# Plasmodium falciparum PF3D7_1438000 (Eukaryotic translation initiation factor 2A)

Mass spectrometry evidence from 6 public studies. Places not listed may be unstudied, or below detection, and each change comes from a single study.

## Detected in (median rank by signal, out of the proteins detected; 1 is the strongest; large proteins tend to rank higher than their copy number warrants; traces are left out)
* asexual blood stage (Plasmodium falciparum with Homo sapiens) [no. 790 of 5900 (1 study)]
* cultured cells [no. 680 of 3800 (2 studies, 650 to 710)]
* gametocytes [no. 1300 of 4300 (1 study)]
* stage V gametocytes [no. 1200 of 2300 (1 study)]
* cultured cells (Plasmodium falciparum with Homo sapiens) [no. 1600 of 2500 (1 study)]

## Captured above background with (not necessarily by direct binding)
* PfAP2-P-3HA pull-down vs control pull-down [anti-HA immunoprecipitates from Plasmodium falciparum DiCre clone II3 parasites in human erythrocytes at 16 h post-invasion]: quantified only in PfAP2-P-3HA IP (n=3)